LPD1 (Dihydrolipoyl dehydrogenase 1, mitochondrial) in Arabidopsis thaliana

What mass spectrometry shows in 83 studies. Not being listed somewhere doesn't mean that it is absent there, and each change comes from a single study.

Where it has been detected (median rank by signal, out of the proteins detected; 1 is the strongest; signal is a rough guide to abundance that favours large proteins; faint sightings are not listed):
mature pollen	no. 190 of 3700 (1 study)
leaf epidermis	no. 190 of 3700 (1 study)
leaf	no. 150 of 2100 (17 studies, middle half 93 to 220)
cell suspension culture	no. 240 of 4800 (1 study)
whole plant	no. 230 of 4600 (5 studies, 110 to 1200)
rosette	no. 180 of 2500 (5 studies, 120 to 380)
seedling	no. 220 of 3800 (19 studies, middle half 200 to 410)
seedling (Arabidopsis thaliana with Actinacidiphila cocklensis)	no. 190 of 2400 (1 study)
leaf epidermis (Arabidopsis thaliana with Fusarium graminearum)	no. 250 of 3600 (1 study)
seedling (Arabidopsis thaliana with Actinacidiphila bryophytorum)	no. 200 of 2400 (1 study)
shoot	no. 440 of 4400 (5 studies, 180 to 1200)
seed	no. 500 of 4600 (2 studies, 340 to 670)
cultured cells	no. 630 of 3500 (3 studies, 300 to 1100)
root	no. 810 of 5700 (6 studies, 470 to 1100)
dry seed	no. 580 of 2800 (1 study)
embryo	no. 620 of 1900 (1 study)

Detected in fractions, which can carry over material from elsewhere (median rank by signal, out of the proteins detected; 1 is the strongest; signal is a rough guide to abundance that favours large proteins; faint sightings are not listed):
chloroplasts	no. 78 of 3700 (1 study)
seed, monosomes	no. 200 of 6300 (1 study)
leaf, apoplastic fluid	no. 110 of 1300 (1 study)
leaf apoplast, apoplastic fluid	no. 140 of 1800 (1 study)
leaf, thylakoid membranes	no. 130 of 1100 (3 studies, 86 to 510)
pollen, mitochondria	no. 110 of 880 (1 study)
leaf, ammonium sulfate fraction	no. 140 of 1300 (1 study)
cultured cells, clathrin-coated vesicles	no. 230 of 3400 (1 study)
leaf apoplast, apoplastic fluid (Arabidopsis thaliana with Albugo candida)	no. 180 of 2000 (1 study)
rosette, apoplast	no. 120 of 820 (1 study)
leaf apoplast, apoplastic fluid (Arabidopsis thaliana with Albugo laibachii)	no. 190 of 2000 (1 study)
leaf, soluble fraction	no. 210 of 2000 (2 studies, 180 to 230)
leaf, membranes	no. 330 of 2600 (1 study)
leaf, cell wall	no. 310 of 2300 (1 study)
shoot, thylakoids	no. 350 of 2600 (1 study)
cell suspension culture, soluble fraction	no. 530 of 6000 (1 study)
cotyledon, soluble fraction	no. 300 of 1800 (1 study)
hypocotyl, cytosol	no. 420 of 2900 (1 study)
seed, polysomes	no. 580 of 5300 (1 study)
root, plasma membrane	no. 1100 of 4800 (1 study)

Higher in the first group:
roots of Arabidopsis thaliana seedlings; G. diazotrophicus PAL5 volatiles (21 days) vs no volatiles: quantified only in bacterial volatiles (n=3)
seeds of Arabidopsis thaliana accession Cvi-0 vs seeds of Arabidopsis thaliana accession Col-0; Cvi-0 vs Col-0, imbibed seeds, monosomal fraction: 3× (n=3)
seeds of Arabidopsis thaliana accession Cvi-0 vs seeds of Arabidopsis thaliana accession Col-0; Cvi-0 vs Col-0, imbibed seeds, polysomal fraction: 3.3× (n=3)
whole seedlings of Arabidopsis thaliana Col-0 grown 3 days in the dark; 24 h white light vs 0 h (etiolated): 1.6× (n=3)
whole seedlings of Arabidopsis thaliana Col-0 grown 3 days in the dark; 48 h white light vs 0 h (etiolated): 2× (n=3)
whole seedlings of Arabidopsis thaliana Col-0 grown 3 days in the dark; 72 h white light vs 0 h (etiolated): 2.4× (n=3)
whole seedlings of Arabidopsis thaliana Col-0 grown 3 days in the dark; 96 h white light vs 0 h (etiolated): 2.5× (n=3)
rof1 rof2 double mutant Arabidopsis thaliana seedlings vs wild-type Arabidopsis thaliana seedlings; rof1 rof2 double mutant vs wild type, both at 22 °C: 1.5× (n=3)

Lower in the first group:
seeds of Arabidopsis thaliana accession Col-0; imbibed (48 h) vs freshly harvested seeds, polysomal fraction: 3.7× (n=3)
3-day-old Arabidopsis thaliana seedlings; bpg2 mutant with heterozygous uS10c deletion vs wild type: 1.8× (n=3)

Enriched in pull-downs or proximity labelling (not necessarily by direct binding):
mitochondria from flower buds of Arabidopsis thaliana expressing the IMTACT construct; IMTACT affinity-purified vs crude mitochondrial fraction, flower buds: 1.7× (n=4)
anti-HA pull-downs from mitochondria purified from Arabidopsis thaliana; mtIF3-HA pull-down vs wild-type control pull-down: 2.4× (n=2)
streptavidin pull-downs of mitochondria from Arabidopsis thaliana root cell cultures; MTF BirA mitochondrial pull-down vs wild-type control pull-down: 2.8× (n=3)
mRACE affinity purifications from Arabidopsis thaliana root cultures; mRACE pull-down of MTF-labelled mitochondria vs wild-type negative control, root cultures: 2.6× (n=3)
streptavidin pull-downs of biotinylated proteins from Arabidopsis thaliana seedlings; Turbo-FMT pull-down vs Turbo-YFP pull-down: quantified only in Turbo-FMT (n=3)
streptavidin pull-downs from 7-day-old Arabidopsis thaliana seedlings expressing TurboID-Venus-ROP6 vs streptavidin pull-downs from 7-day-old Arabidopsis thaliana seedlings expressing TurboID-YFP; TurboID-ROP6 pull-down vs TurboID-YFP alone, both mock-treated: 4.5× (n=3)